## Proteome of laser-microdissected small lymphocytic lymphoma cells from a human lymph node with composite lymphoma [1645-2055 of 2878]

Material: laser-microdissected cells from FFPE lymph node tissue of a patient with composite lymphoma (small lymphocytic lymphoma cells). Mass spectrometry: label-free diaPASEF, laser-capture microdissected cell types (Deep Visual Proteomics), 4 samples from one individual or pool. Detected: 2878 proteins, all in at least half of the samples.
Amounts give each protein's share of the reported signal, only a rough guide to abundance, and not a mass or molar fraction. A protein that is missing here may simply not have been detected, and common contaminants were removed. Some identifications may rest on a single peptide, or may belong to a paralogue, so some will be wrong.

Gene name,Accession,Description,Amount (ppm)
ARFGAP2,Q8N6H7,ADP-ribosylation factor GTPase-activating protein 2,40
MYO18A,Q92614,Unconventional myosin-XVIIIa,40
HIBCH,Q6NVY1,"3-hydroxyisobutyryl-CoA hydrolase, mitochondrial",40
NOP9,Q86U38,Nucleolar protein 9,40
MACF1,Q9UPN3,"Microtubule-actin cross-linking factor 1, isoforms 1/2/3/4/5",40
TSC22D4,Q9Y3Q8,TSC22 domain family protein 4,40
PLD3,Q8IV08,5'-3' exonuclease PLD3,40
AHCYL1,O43865,S-adenosylhomocysteine hydrolase-like protein 1,40
ARL8B,Q9NVJ2,ADP-ribosylation factor-like protein 8B,40
HMGN3,Q15651,High mobility group nucleosome-binding domain-containing protein 3,40
LGALS3,P17931,Galectin-3,40
QTRT1,Q9BXR0,Queuine tRNA-ribosyltransferase catalytic subunit 1,39
THOC2,Q8NI27,THO complex subunit 2,39
LRRC59,Q96AG4,Leucine-rich repeat-containing protein 59,39
PPAT,Q06203,Amidophosphoribosyltransferase,39
DERA,Q9Y315,Deoxyribose-phosphate aldolase,39
YY1,P25490,Transcriptional repressor protein YY1,39
ST13,P50502,Hsc70-interacting protein,39
DOK2,O60496,Docking protein 2,39
WDR26,Q9H7D7,WD repeat-containing protein 26,39
AGL,P35573,Glycogen debranching enzyme,39
TUT1,Q9H6E5,Speckle targeted PIP5K1A-regulated poly(A) polymerase,39
NCBP3,Q53F19,Nuclear cap-binding protein subunit 3,39
HMOX2,P30519,Heme oxygenase 2,39
USO1,O60763,General vesicular transport factor p115,39
DIAPH1,O60610,Protein diaphanous homolog 1,39
ARPC5L,Q9BPX5,Actin-related protein 2/3 complex subunit 5-like protein,39
SERPINB8,P50452,Serpin B8,39
POR,P16435,NADPH--cytochrome P450 reductase,39
CARD11,Q9BXL7,Caspase recruitment domain-containing protein 11,39
THOC1,Q96FV9,THO complex subunit 1,39
FIP1L1,Q6UN15,Pre-mRNA 3'-end-processing factor FIP1,39
UQCRQ,O14949,Cytochrome b-c1 complex subunit 8,39
NSA2,O95478,Ribosome biogenesis protein NSA2 homolog,39
ACADSB,P45954,"Short/branched chain specific acyl-CoA dehydrogenase, mitochondrial",39
COPG2/COPG1,Q9UBF2,Coatomer subunit gamma-2,39
DTYMK,P23919,Thymidylate kinase,38
GOLGA3,Q08378,Golgin subfamily A member 3,38
SELENBP1,Q13228,Methanethiol oxidase,38
BLVRB,P30043,Flavin reductase (NADPH),38
NOL6,Q9H6R4,Nucleolar protein 6,38
SRSF5,Q13243,Serine/arginine-rich splicing factor 5,38
IPO7,O95373,Importin-7,38
POLR2H,P52434,"DNA-directed RNA polymerases I, II, and III subunit RPABC3",38
RPN2,P04844,Dolichyl-diphosphooligosaccharide--protein glycosyltransferase subunit 2,38
HDDC3,Q8N4P3,"Guanosine-3',5'-bis(diphosphate) 3'-pyrophosphohydrolase MESH1",38
BIN1,O00499,Myc box-dependent-interacting protein 1,38
PYGB,P11216,"Glycogen phosphorylase, brain form",38
NDUFS7,O75251,"NADH dehydrogenase [ubiquinone] iron-sulfur protein 7, mitochondrial",38
DFFA,O00273,DNA fragmentation factor subunit alpha,38
DDX47,Q9H0S4,Probable ATP-dependent RNA helicase DDX47,38
TERF2IP,Q9NYB0,Telomeric repeat-binding factor 2-interacting protein 1,38
ISG15,P05161,Ubiquitin-like protein ISG15,38
NAE1,Q13564,NEDD8-activating enzyme E1 regulatory subunit,38
NDUFB7,P17568,NADH dehydrogenase [ubiquinone] 1 beta subcomplex subunit 7,38
CDK11B/CDK11A,P21127,Cyclin-dependent kinase 11B,38
C9orf78,Q9NZ63,Splicing factor C9orf78,38
GRK2,P25098,Beta-adrenergic receptor kinase 1,38
PEA15,Q15121,Astrocytic phosphoprotein PEA-15,38
TRMT61A,Q96FX7,tRNA (adenine(58)-N(1))-methyltransferase catalytic subunit TRMT61A,37
PMPCB,O75439,Mitochondrial-processing peptidase subunit beta,37
UBA3,Q8TBC4,NEDD8-activating enzyme E1 catalytic subunit,37
PPP1R10,Q96QC0,Serine/threonine-protein phosphatase 1 regulatory subunit 10,37
RAP1GDS1,P52306,Rap1 GTPase-GDP dissociation stimulator 1,37
HDHD2,Q9H0R4,Haloacid dehalogenase-like hydrolase domain-containing protein 2,37
REL,Q04864,Proto-oncogene c-Rel,37
TRRAP,Q9Y4A5,Transformation/transcription domain-associated protein,37
PUS7,Q96PZ0,Pseudouridylate synthase 7 homolog,37
LCP2,Q13094,Lymphocyte cytosolic protein 2,37
NUDT19,A8MXV4,Acyl-coenzyme A diphosphatase NUDT19,37
CHMP2A,O43633,Charged multivesicular body protein 2a,37
PPIL1,Q9Y3C6,Peptidyl-prolyl cis-trans isomerase-like 1,37
ATP2A1/ATP2A2/ATP2A3,O14983,Sarcoplasmic/endoplasmic reticulum calcium ATPase 1,37
FLOT2,Q14254,Flotillin-2,37
ATXN10,Q9UBB4,Ataxin-10,37
SUPT5H,O00267,Transcription elongation factor SPT5,37
MAP4K1,Q92918,Mitogen-activated protein kinase kinase kinase kinase 1,37
EFHD1,Q9BUP0,EF-hand domain-containing protein D1,37
ARID1A,O14497,AT-rich interactive domain-containing protein 1A,37
ARF5,P84085,ADP-ribosylation factor 5,37
ZC3H14,Q6PJT7,Zinc finger CCCH domain-containing protein 14,36
RAE1,P78406,mRNA export factor RAE1,36
NDUFB8,O95169,"NADH dehydrogenase [ubiquinone] 1 beta subcomplex subunit 8, mitochondrial",36
CHMP2B,Q9UQN3,Charged multivesicular body protein 2b,36
GPS1,Q13098,COP9 signalosome complex subunit 1,36
ACOT2/ACOT1,P49753,"Acyl-coenzyme A thioesterase 2, mitochondrial",36
ACY1,Q03154,Aminoacylase-1,36
NCF2,P19878,Neutrophil cytosol factor 2,36
PGRMC1,O00264,Membrane-associated progesterone receptor component 1,36
CYB5B,O43169,Cytochrome b5 type B,36
CWF19L1,Q69YN2,CWF19-like protein 1,36
ARHGAP30,Q7Z6I6,Rho GTPase-activating protein 30,36
LRCH4,O75427,Leucine-rich repeat and calponin homology domain-containing protein 4,36
MAP7D1,Q3KQU3,MAP7 domain-containing protein 1,36
ALDH4A1,P30038,"Delta-1-pyrroline-5-carboxylate dehydrogenase, mitochondrial",36
RPS28,P62857,Small ribosomal subunit protein eS28,36
EIF2B5,Q13144,Translation initiation factor eIF2B subunit epsilon,36
ZPR1,O75312,Zinc finger protein ZPR1,36
GYG1,P46976,Glycogenin-1,36
TARS1,P26639,"Threonine--tRNA ligase 1, cytoplasmic",36
RBM12B,Q8IXT5,RNA-binding protein 12B,36
SNX27,Q96L92,Sorting nexin-27,36
DYNLRB1,Q9NP97,Dynein light chain roadblock-type 1,36
CDKN2AIP,Q9NXV6,CDKN2A-interacting protein,36
NLRX1,Q86UT6,NLR family member X1,35
TMSB10,P63313,Thymosin beta-10,35
EHMT1,Q9H9B1,Histone-lysine N-methyltransferase EHMT1,35
ISOC1,Q96CN7,Isochorismatase domain-containing protein 1,35
TXN2,Q99757,"Thioredoxin, mitochondrial",35
GSTT1,P30711,Glutathione S-transferase theta-1,35
KTN1,Q86UP2,Kinectin,35
RUNX3,Q13761,Runt-related transcription factor 3,35
NUP98,P52948,Nuclear pore complex protein Nup98-Nup96,35
ATXN2L,Q8WWM7,Ataxin-2-like protein,35
RHOT2,Q8IXI1,Mitochondrial Rho GTPase 2,35
CARD16,Q5EG05,Caspase recruitment domain-containing protein 16,35
RAB2A,P61019,Ras-related protein Rab-2A,35
MRPS23,Q9Y3D9,Small ribosomal subunit protein mS23,35
NXF1,Q9UBU9,Nuclear RNA export factor 1,35
RAB5B,P61020,Ras-related protein Rab-5B,35
WDR91,A4D1P6,WD repeat-containing protein 91,35
TPD52L2,O43399,Tumor protein D54,35
GON7,Q9BXV9,EKC/KEOPS complex subunit GON7,35
IWS1,Q96ST2,Protein IWS1 homolog,35
ISY1,Q9ULR0,Pre-mRNA-splicing factor ISY1 homolog,35
WRNIP1,Q96S55,ATPase WRNIP1,34
CD37,P11049,Leukocyte antigen CD37,34
NAA25,Q14CX7,"N-alpha-acetyltransferase 25, NatB auxiliary subunit",34
WDR46,O15213,WD repeat-containing protein 46,34
PGP,A6NDG6,Glycerol-3-phosphate phosphatase,34
SH3GL1/SH3GL2,Q99961,Endophilin-A2,34
UBA5,Q9GZZ9,Ubiquitin-like modifier-activating enzyme 5,34
WASHC2A/WASHC2C,Q641Q2,WASH complex subunit 2A,34
GALK2,Q01415,N-acetylgalactosamine kinase,34
GNA13,Q14344,Guanine nucleotide-binding protein subunit alpha-13,34
PSMD7,P51665,26S proteasome non-ATPase regulatory subunit 7,34
GAL3ST2,Q9H3Q3,Galactose-3-O-sulfotransferase 2,34
PUS1,Q9Y606,Pseudouridylate synthase 1 homolog,34
TLE4,Q04727,Transducin-like enhancer protein 4,34
DERPC,P0CG12,Decreased expression in renal and prostate cancer protein,34
DNAJB11,Q9UBS4,DnaJ homolog subfamily B member 11,34
SHPK,Q9UHJ6,Sedoheptulokinase,34
TFAM,Q00059,"Transcription factor A, mitochondrial",34
FTSJ3,Q8IY81,pre-rRNA 2'-O-ribose RNA methyltransferase FTSJ3,34
RRP1,P56182,Ribosomal RNA processing protein 1 homolog A,34
ATRX,P46100,Transcriptional regulator ATRX,34
CCDC9,Q9Y3X0,Coiled-coil domain-containing protein 9,34
ARAP1,Q96P48,"Arf-GAP with Rho-GAP domain, ANK repeat and PH domain-containing protein 1",34
AKAP8,O43823,A-kinase anchor protein 8,34
CAB39,Q9Y376,Calcium-binding protein 39,34
CIAO3,Q9H6Q4,Cytosolic iron-sulfur assembly component 3,34
CSTF3,Q12996,Cleavage stimulation factor subunit 3,34
TXNDC12,O95881,Thioredoxin domain-containing protein 12,34
EIF3E,P60228,Eukaryotic translation initiation factor 3 subunit E,34
AMPD3,Q01432,AMP deaminase 3,34
ITPR1,Q14643,"Inositol 1,4,5-trisphosphate-gated calcium channel ITPR1",33
ZNF24,P17028,Zinc finger protein 24,33
STAT2,P52630,Signal transducer and activator of transcription 2,33
RRP1B,Q14684,Ribosomal RNA processing protein 1 homolog B,33
SLC3A2,P08195,Amino acid transporter heavy chain SLC3A2,33
CDC73,Q6P1J9,Parafibromin,33
HAGH,Q16775,"Hydroxyacylglutathione hydrolase, mitochondrial",33
ALDH1A1,P00352,Aldehyde dehydrogenase 1A1,33
PRR12,Q9ULL5,Proline-rich protein 12,33
RGS19,P49795,Regulator of G-protein signaling 19,33
PPP1R2,P41236,Protein phosphatase inhibitor 2,33
RAB1B,Q9H0U4,Ras-related protein Rab-1B,33
FLII,Q13045,Protein flightless-1 homolog,33
XRCC1,P18887,DNA repair protein XRCC1,33
APOL2,Q9BQE5,Apolipoprotein L2,33
POGZ,Q7Z3K3,Pogo transposable element with ZNF domain,33
GNAS,P63092,Guanine nucleotide-binding protein G(s) subunit alpha isoforms short,33
NUP50,Q9UKX7,Nuclear pore complex protein Nup50,33
MPI,P34949,Mannose-6-phosphate isomerase,33
SYNE1,Q8NF91,Nesprin-1,33
ZMAT2,Q96NC0,Zinc finger matrin-type protein 2,33
CYBB,P04839,NADPH oxidase 2,33
RBM28,Q9NW13,RNA-binding protein 28,33
NFATC2,Q13469,"Nuclear factor of activated T-cells, cytoplasmic 2",33
GMPR2,Q9P2T1,GMP reductase 2,33
TOMM6,Q96B49,Mitochondrial import receptor subunit TOM6 homolog,33
ALDH1B1,P30837,"Aldehyde dehydrogenase X, mitochondrial",33
RIPK1,Q13546,Receptor-interacting serine/threonine-protein kinase 1,33
NID1,P14543,Nidogen-1,33
SIRT5,Q9NXA8,"NAD-dependent protein deacylase sirtuin-5, mitochondrial",33
EIF2A,Q9BY44,Eukaryotic translation initiation factor 2A,33
AP2A1,O95782,AP-2 complex subunit alpha-1,33
PRKAA1,Q13131,5'-AMP-activated protein kinase catalytic subunit alpha-1,33
SMARCB1,Q12824,SWI/SNF-related matrix-associated actin-dependent regulator of chromatin subfamily B member 1,33
TSPO,P30536,Translocator protein,33
EML2,O95834,Echinoderm microtubule-associated protein-like 2,33
DIS3,Q9Y2L1,Exosome complex exonuclease RRP44,33
MOB3A,Q96BX8,MOB kinase activator 3A,33
LEMD3,Q9Y2U8,Inner nuclear membrane protein Man1,32
YBX1,P67809,Y-box-binding protein 1,32
VPS39,Q96JC1,Vam6/Vps39-like protein,32
LARP7,Q4G0J3,La-related protein 7,32
UBA7,P41226,Ubiquitin-like modifier-activating enzyme 7,32
HDHD5,Q9BXW7,Haloacid dehalogenase-like hydrolase domain-containing 5,32
RTF1,Q92541,RNA polymerase-associated protein RTF1 homolog,32
METTL13,Q8N6R0,eEF1A lysine and N-terminal methyltransferase,32
DDX31,Q9H8H2,ATP-dependent DNA helicase DDX31,32
PITRM1,Q5JRX3,"Presequence protease, mitochondrial",32
COLGALT1,Q8NBJ5,Procollagen galactosyltransferase 1,32
EHMT2,Q96KQ7,Histone-lysine N-methyltransferase EHMT2,32
TREX1,Q9NSU2,Three-prime repair exonuclease 1,32
MRPL17,Q9NRX2,Large ribosomal subunit protein bL17m,32
RAB8A,P61006,Ras-related protein Rab-8A,32
ABR,Q12979,Active breakpoint cluster region-related protein,32
DSN1,Q9H410,Kinetochore-associated protein DSN1 homolog,32
NT5C2,P49902,Cytosolic purine 5'-nucleotidase,32
TRAFD1,O14545,TRAF-type zinc finger domain-containing protein 1,32
PSMD12,O00232,26S proteasome non-ATPase regulatory subunit 12,32
PWP1,Q13610,Periodic tryptophan protein 1 homolog,32
ARL6IP4,Q66PJ3,ADP-ribosylation factor-like protein 6-interacting protein 4,32
ZFR,Q96KR1,Zinc finger RNA-binding protein,32
SNX6,Q9UNH7,Sorting nexin-6,32
LEMD2,Q8NC56,LEM domain-containing protein 2,32
RPRD2,Q5VT52,Regulation of nuclear pre-mRNA domain-containing protein 2,32
MCCC2,Q9HCC0,"Methylcrotonoyl-CoA carboxylase beta chain, mitochondrial",32
COASY,Q13057,Bifunctional coenzyme A synthase,32
RALGPS2,Q86X27,Ras-specific guanine nucleotide-releasing factor RalGPS2,32
GTF2B,Q00403,Transcription initiation factor IIB,32
HNRNPCL3/HNRNPCL1/HNRNPCL4,B7ZW38,Heterogeneous nuclear ribonucleoprotein C-like 3,32
STRAP,Q9Y3F4,Serine-threonine kinase receptor-associated protein,32
CTNNBL1,Q8WYA6,Beta-catenin-like protein 1,32
USP11,P51784,Ubiquitin carboxyl-terminal hydrolase 11,32
GAR1,Q9NY12,H/ACA ribonucleoprotein complex subunit 1,32
AFG2A,Q8NB90,ATPase family gene 2 protein homolog A,31
DBR1,Q9UK59,Lariat debranching enzyme,31
CCDC6,Q16204,Coiled-coil domain-containing protein 6,31
ARHGEF18,Q6ZSZ5,Rho guanine nucleotide exchange factor 18,31
PCYOX1,Q9UHG3,Prenylcysteine oxidase 1,31
PPP2R2A,P63151,Serine/threonine-protein phosphatase 2A 55 kDa regulatory subunit B alpha isoform,31
PPM1F,P49593,Protein phosphatase 1F,31
TOMM20,Q15388,Mitochondrial import receptor subunit TOM20 homolog,31
UTP18,Q9Y5J1,U3 small nucleolar RNA-associated protein 18 homolog,31
KDM2A,Q9Y2K7,Lysine-specific demethylase 2A,31
WDR82,Q6UXN9,WD repeat-containing protein 82,31
CIAO2B,Q9Y3D0,Cytosolic iron-sulfur assembly component 2B,31
NGDN,Q8NEJ9,Neuroguidin,31
PPA1,Q15181,Inorganic pyrophosphatase,31
PRG2,P13727,Bone marrow proteoglycan,31
NFATC1/NFATC2,O95644,"Nuclear factor of activated T-cells, cytoplasmic 1",31
RPL7L1,Q6DKI1,Ribosomal protein uL30-like,31
IFI30,P13284,Gamma-interferon-inducible lysosomal thiol reductase,31
GLYR1,Q49A26,Cytokine-like nuclear factor N-PAC,31
NSUN5,Q96P11,28S rRNA (cytosine-C(5))-methyltransferase,31
UBXN4,Q92575,UBX domain-containing protein 4,31
APPL1,Q9UKG1,DCC-interacting protein 13-alpha,31
TRMT6,Q9UJA5,tRNA (adenine(58)-N(1))-methyltransferase non-catalytic subunit TRM6,31
AP3S1,Q92572,AP-3 complex subunit sigma-1,31
SHMT1/SHMT2,P34896,"Serine hydroxymethyltransferase, cytosolic",31
RANGAP1,P46060,Ran GTPase-activating protein 1,31
PDE12,Q6L8Q7,"2',5'-phosphodiesterase 12",31
ZRANB2,O95218,Zinc finger Ran-binding domain-containing protein 2,31
SARS2,Q9NP81,"Serine--tRNA ligase, mitochondrial",31
PPIF,P30405,"Peptidyl-prolyl cis-trans isomerase F, mitochondrial",31
GNL3,Q9BVP2,Guanine nucleotide-binding protein-like 3,31
RHOG,P84095,Rho-related GTP-binding protein RhoG,31
RBM38,Q9H0Z9,RNA-binding protein 38,31
IPO4,Q8TEX9,Importin-4,31
SLC25A6,P12236,ADP/ATP translocase 3,31
APMAP,Q9HDC9,Adipocyte plasma membrane-associated protein,31
PPP4R2,Q9NY27,Serine/threonine-protein phosphatase 4 regulatory subunit 2,31
YKT6,O15498,Synaptobrevin homolog YKT6,31
GPD2,P43304,"Glycerol-3-phosphate dehydrogenase, mitochondrial",30
CTSZ,Q9UBR2,Cathepsin Z,30
CLCC1,Q96S66,Chloride channel CLIC-like protein 1,30
PPHLN1,Q8NEY8,Periphilin-1,30
BOD1L1,Q8NFC6,Biorientation of chromosomes in cell division protein 1-like 1,30
BORCS6,Q96GS4,BLOC-1-related complex subunit 6,30
UFD1,Q92890,Ubiquitin recognition factor in ER-associated degradation protein 1,30
BSG,P35613,Basigin,30
DDX54,Q8TDD1,ATP-dependent RNA helicase DDX54,30
ADD1,P35611,Alpha-adducin,30
GTF2F2,P13984,General transcription factor IIF subunit 2,30
PREP,P48147,Prolyl endopeptidase,30
ALDH18A1,P54886,Delta-1-pyrroline-5-carboxylate synthase,30
HLA-DPA1,P20036,"HLA class II histocompatibility antigen, DP alpha 1 chain",30
RPL18A,Q02543,Large ribosomal subunit protein eL20,30
TLE5,Q08117,TLE family member 5,30
LARP1,Q6PKG0,La-related protein 1,30
THTPA,Q9BU02,Thiamine-triphosphatase,30
UBAP2L,Q14157,Ubiquitin-associated protein 2-like,30
IBA57,Q5T440,"Iron-sulfur cluster assembly factor IBA57, mitochondrial",30
RASSF2,P50749,Ras association domain-containing protein 2,30
PPP6R1,Q9UPN7,Serine/threonine-protein phosphatase 6 regulatory subunit 1,30
DPYSL3,Q14195,Dihydropyrimidinase-related protein 3,30
CHMP4A,Q9BY43,Charged multivesicular body protein 4a,30
TBC1D5,Q92609,TBC1 domain family member 5,30
TBCD,Q9BTW9,Tubulin-specific chaperone D,30
IPO5,O00410,Importin-5,30
FAU,P62861,Ubiquitin-like FUBI-ribosomal protein eS30 fusion protein,30
MRPL18,Q9H0U6,Large ribosomal subunit protein uL18m,29
EXOSC1,Q9Y3B2,Exosome complex component CSL4,29
CCR7,P32248,C-C chemokine receptor type 7,29
S100A8,P05109,Protein S100-A8,29
SCAMP3,O14828,Secretory carrier-associated membrane protein 3,29
CHMP1A,Q9HD42,Charged multivesicular body protein 1a,29
STT3A,P46977,Dolichyl-diphosphooligosaccharide--protein glycosyltransferase subunit STT3A,29
ERAP2,Q6P179,Endoplasmic reticulum aminopeptidase 2,29
LAMTOR3,Q9UHA4,Ragulator complex protein LAMTOR3,29
SCFD1,Q8WVM8,Sec1 family domain-containing protein 1,29
CEP128,Q6ZU80,Centrosomal protein of 128 kDa,29
ZC3H15,Q8WU90,Zinc finger CCCH domain-containing protein 15,29
COPS4,Q9BT78,COP9 signalosome complex subunit 4,29
RAD21,O60216,Double-strand-break repair protein rad21 homolog,29
SRCAP,Q6ZRS2,Helicase SRCAP,29
EXOSC9,Q06265,Exosome complex component RRP45,29
GUK1,Q16774,Guanylate kinase,29
EIF3K,Q9UBQ5,Eukaryotic translation initiation factor 3 subunit K,29
CARS1,P49589,"Cysteine--tRNA ligase, cytoplasmic",29
TRADD,Q15628,Tumor necrosis factor receptor type 1-associated DEATH domain protein,29
POP1,Q99575,Ribonucleases P/MRP protein subunit POP1,29
OPTN,Q96CV9,Optineurin,29
ELAC2,Q9BQ52,Zinc phosphodiesterase ELAC protein 2,29
BCL11A,Q9H165,BCL11 transcription factor A,29
ATP1A1,P05023,Sodium/potassium-transporting ATPase subunit alpha-1,29
PHGDH,O43175,D-3-phosphoglycerate dehydrogenase,29
EIF2S2,P20042,Eukaryotic translation initiation factor 2 subunit 2,29
PUDP,Q08623,Pseudouridine-5'-phosphatase,29
CTR9,Q6PD62,RNA polymerase-associated protein CTR9 homolog,29
CRNKL1,Q9BZJ0,Crooked neck-like protein 1,28
TRMT1,Q9NXH9,tRNA (guanine(26)-N(2))-dimethyltransferase,28
XPC,Q01831,DNA repair protein complementing XP-C cells,28
GPX4,P36969,Phospholipid hydroperoxide glutathione peroxidase GPX4,28
ANKRD44,Q8N8A2,Serine/threonine-protein phosphatase 6 regulatory ankyrin repeat subunit B,28
PPP3CA,Q08209,Protein phosphatase 3 catalytic subunit alpha,28
FAF1,Q9UNN5,FAS-associated factor 1,28
WDR81,Q562E7,WD repeat-containing protein 81,28
MTA1,Q13330,Metastasis-associated protein MTA1,28
PRPF3,O43395,U4/U6 small nuclear ribonucleoprotein Prp3,28
SNRPF,P62306,Small nuclear ribonucleoprotein F,28
PARN,O95453,Poly(A)-specific ribonuclease PARN,28
AP1G2,O75843,AP-1 complex subunit gamma-like 2,28
CHMP7,Q8WUX9,Charged multivesicular body protein 7,28
TSSC4,Q9Y5U2,U5 small nuclear ribonucleoprotein TSSC4,28
BST2,Q10589,Bone marrow stromal antigen 2,28
STAG2,Q8N3U4,Cohesin subunit SA-2,28
LANCL1,O43813,Glutathione S-transferase LANCL1,28
RRAS/RRAS2,P10301,Ras-related protein R-Ras,28
RBM6,P78332,RNA-binding protein 6,28
SARS1,P49591,"Serine--tRNA ligase, cytoplasmic",28
ANKRD13A,Q8IZ07,Ankyrin repeat domain-containing protein 13A,28
FRG1,Q14331,Protein FRG1,28
NUP35,Q8NFH5,Nucleoporin NUP35,28
MRPL39,Q9NYK5,Large ribosomal subunit protein mL39,28
BCAT1,P54687,"Branched-chain-amino-acid aminotransferase, cytosolic",28
RAD9A,Q99638,Cell cycle checkpoint control protein RAD9A,28
SLC25A12,O75746,"Electrogenic aspartate/glutamate antiporter SLC25A12, mitochondrial",28
STK26/STK24,Q9P289,Serine/threonine-protein kinase 26,28
FGD2,Q7Z6J4,"FYVE, RhoGEF and PH domain-containing protein 2",27
TPP2,P29144,Tripeptidyl-peptidase 2,27
JPT2,Q9H910,Jupiter microtubule associated homolog 2,27
TMED5,Q9Y3A6,Transmembrane emp24 domain-containing protein 5,27
LMAN2,Q12907,Vesicular integral-membrane protein VIP36,27
PYCARD,Q9ULZ3,Apoptosis-associated speck-like protein containing a CARD,27
ACAA1,P09110,"3-ketoacyl-CoA thiolase, peroxisomal",27
MLH1,P40692,DNA mismatch repair protein Mlh1,27
STAT5A,P42229,Signal transducer and activator of transcription 5A,27
USP39,Q53GS9,Ubiquitin carboxyl-terminal hydrolase 39,27
ALDH6A1,Q02252,"Methylmalonate-semialdehyde/malonate-semialdehyde dehydrogenase [acylating], mitochondrial",27
PACS1,Q6VY07,Phosphofurin acidic cluster sorting protein 1,27
SRPRB,Q9Y5M8,Signal recognition particle receptor subunit beta,27
TWF1/TWF2,Q12792,Twinfilin-1,27
ARHGAP9,Q9BRR9,Rho GTPase-activating protein 9,27
DCTPP1,Q9H773,dCTP pyrophosphatase 1,27
METTL26,Q96S19,Methyltransferase-like 26,27
MAD1L1,Q9Y6D9,Mitotic spindle assembly checkpoint protein MAD1,27
MIEN1,Q9BRT3,Migration and invasion enhancer 1,27
AARS2,Q5JTZ9,"Alanine--tRNA ligase, mitochondrial",27
NFS1,Q9Y697,Cysteine desulfurase,27
PARP14,Q460N5,Protein mono-ADP-ribosyltransferase PARP14,27
GPATCH8,Q9UKJ3,G patch domain-containing protein 8,27
TRMT112,Q9UI30,Multifunctional methyltransferase subunit TRM112-like protein,27
COPB1,P53618,Coatomer subunit beta,27
NUP153,P49790,Nuclear pore complex protein Nup153,27
ZNF268,Q14587,Zinc finger protein 268,26
MGAT1,P26572,"Alpha-1,3-mannosyl-glycoprotein 2-beta-N-acetylglucosaminyltransferase",26
NFYC,Q13952,Nuclear transcription factor Y subunit gamma,26
GSTZ1,O43708,Maleylacetoacetate isomerase,26
NEK7,Q8TDX7,Serine/threonine-protein kinase Nek7,26
MDC1,Q14676,Mediator of DNA damage checkpoint protein 1,26
CD44,P16070,CD44 antigen,26
NFATC2IP,Q8NCF5,NFATC2-interacting protein,26
NDUFS8,O00217,"NADH dehydrogenase [ubiquinone] iron-sulfur protein 8, mitochondrial",26
RPUSD2,Q8IZ73,Pseudouridylate synthase RPUSD2,26
OLA1,Q9NTK5,Obg-like ATPase 1,26
METTL14,Q9HCE5,N(6)-adenosine-methyltransferase non-catalytic subunit METTL14,26
EEA1,Q15075,Early endosome antigen 1,26
GBP5,Q96PP8,Guanylate-binding protein 5,26
RABGGTB,P53611,Geranylgeranyl transferase type-2 subunit beta,26
BCS1L,Q9Y276,Mitochondrial chaperone BCS1,26
UGDH,O60701,UDP-glucose 6-dehydrogenase,26
NUP155,O75694,Nuclear pore complex protein Nup155,26
MIF4GD,A9UHW6,MIF4G domain-containing protein,26
MYEF2,Q9P2K5,Myelin expression factor 2,26
PSMB7,Q99436,Proteasome subunit beta type-7,26
PIK3R4,Q99570,Phosphoinositide 3-kinase regulatory subunit 4,26
NAA50,Q9GZZ1,N-alpha-acetyltransferase 50,26
FAM50A,Q14320,Protein FAM50A,26
CTCF,P49711,Transcriptional repressor CTCF,26
TOMM70,O94826,Mitochondrial import receptor subunit TOM70,26
GGA2,Q9UJY4,ADP-ribosylation factor-binding protein GGA2,26
PCF11,O94913,Pre-mRNA cleavage complex 2 protein Pcf11,26
STK17B,O94768,Serine/threonine-protein kinase 17B,26
SERPING1,P05155,Plasma protease C1 inhibitor,26
LAMA4,Q16363,Laminin subunit alpha-4,26
RSRC2,Q7L4I2,Arginine/serine-rich coiled-coil protein 2,26
PPIL3,Q9H2H8,Peptidyl-prolyl cis-trans isomerase-like 3,25